# FTN_0872 – Small conductance mechanosensitive ion channel (MscS) family protein in Francisella tularensis

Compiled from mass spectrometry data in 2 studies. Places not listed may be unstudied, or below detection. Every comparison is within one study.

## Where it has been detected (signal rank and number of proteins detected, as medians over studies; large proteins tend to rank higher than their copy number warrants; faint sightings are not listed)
cultured cells | no. 730 of 1300 (1 study)

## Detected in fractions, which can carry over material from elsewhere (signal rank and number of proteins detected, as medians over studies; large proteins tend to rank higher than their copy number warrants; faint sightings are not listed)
cultured cells, membranes | no. 260 of 1100 (1 study)

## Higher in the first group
ldcF deletion vs wild type, in Francisella novicida U112 (CIP56.12) bacterial cultures grown in MMH medium to late logarithmic phase: 1.7x (n=5)